**OCIAD2 OCIA domain containing 2, Chlorocebus sabaeus [A0A0D9RXA9]**

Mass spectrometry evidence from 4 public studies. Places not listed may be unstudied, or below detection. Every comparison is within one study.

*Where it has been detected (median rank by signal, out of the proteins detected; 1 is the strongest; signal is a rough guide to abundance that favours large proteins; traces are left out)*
Vero E6 cells	rank 810 of 5100 (2 studies, 650 to 970)
Vero E6 cells (Chlorocebus sabaeus with Severe acute respiratory syndrome coronavirus 2)	rank 1200 of 4400 (3 studies, 460 to 1200)
COS-7 cells	rank 3700 of 7900 (1 study)